# CAPS (Calcyphosin) in Macaca mulatta

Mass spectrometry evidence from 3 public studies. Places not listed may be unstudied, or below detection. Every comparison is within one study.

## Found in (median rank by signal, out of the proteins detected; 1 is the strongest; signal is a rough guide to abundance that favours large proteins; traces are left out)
- fallopian tube	no. 150 of 6400 (1 study)
- thyroid gland	no. 380 of 5000 (1 study)
- pituitary gland	no. 960 of 7200 (1 study)
- pancreas	no. 1200 of 5300 (1 study)
- hypothalamus	no. 1300 of 6100 (1 study)
- kidney	no. 1500 of 5900 (1 study)
- facial skin	no. 1200 of 3400 (1 study)
- skin of back	no. 1600 of 5300 (1 study)
- adrenal gland	no. 2300 of 7100 (1 study)
- seminal plasma	no. 1100 of 1600 (1 study)
- carotid artery	no. 1900 of 4500 (1 study)
- uterus	no. 2200 of 4800 (1 study)
- hippocampus	no. 2900 of 5800 (1 study)
- lung	no. 3200 of 6200 (1 study)
- duodenum	no. 3500 of 5900 (1 study)
- aortic arch	no. 3200 of 4800 (1 study)
- thymus	no. 4100 of 6800 (1 study)
- stomach	no. 4100 of 6600 (1 study)

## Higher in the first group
- gestation day 110 vs day 85, in albumin-depleted amniotic fluid from pregnant rhesus macaques: 1.6x (n=7)
- elderly (23-27 years) vs juvenile (3 years), in ovary of female rhesus macaques: 6.6x (n=4)